Title: Mouse embryonic stem cells after 6 hours of mTOR inhibition versus untreated

Mouse E14 embryonic stem cells grown in serum and LIF were treated with a chemical mTOR inhibitor for 6 hours and compared with untreated cells. mTOR inhibition is used to push these cells into a reversible, diapause-like paused state; it also releases the brake that mTOR places on autophagy.

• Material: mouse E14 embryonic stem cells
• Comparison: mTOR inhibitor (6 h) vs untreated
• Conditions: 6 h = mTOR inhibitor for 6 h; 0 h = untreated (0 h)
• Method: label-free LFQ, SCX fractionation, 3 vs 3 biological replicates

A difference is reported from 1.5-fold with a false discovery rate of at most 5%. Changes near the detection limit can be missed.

Of 4853 proteins compared, 1 was higher and 3 lower in “6 h” than in “0 h”.

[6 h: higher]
• Ptma, Prothymosin alpha | 1.7x, 3/3 agree

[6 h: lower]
• Odc1, Ornithine decarboxylase | 18x, 2/2 agree
• Map1lc3b, Microtubule-associated protein 1 light chain 3 beta | 2.6x, 3/3 agree
• Ube2c, Ubiquitin-conjugating enzyme E2 C | 2x, 3/3 agree

Ornithine decarboxylase drops about 18-fold, consistent with its rapid turnover once its synthesis slows. The autophagy marker LC3B (Map1lc3b) also falls, which can reflect increased autophagic consumption. The mitotic E2 enzyme Ube2c decreases, hinting at slowing division.